rplM (Large ribosomal subunit protein uL13) in Bordetella pertussis

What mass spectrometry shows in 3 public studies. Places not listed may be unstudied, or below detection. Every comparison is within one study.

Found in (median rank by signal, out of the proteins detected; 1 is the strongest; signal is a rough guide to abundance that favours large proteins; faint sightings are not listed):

  cultured cells  no. 220 of 1700 (2 studies, 100 to 330)

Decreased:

  iron-depleted vs iron-replete medium, wild type — Bordetella pertussis Tohama I cultured in Steiner-Scholte medium — 1.8x (n=4)
  iron-depleted vs iron-replete medium, hfq mutant — Bordetella pertussis Tohama I cultured in Steiner-Scholte medium — 3.5x (n=4)
  JN1 rplN 5'-UTR mutant vs wild type — Bordetella pertussis Tohama I bacterial cells grown in Stainer-Scholte medium — 2.7x (n=3)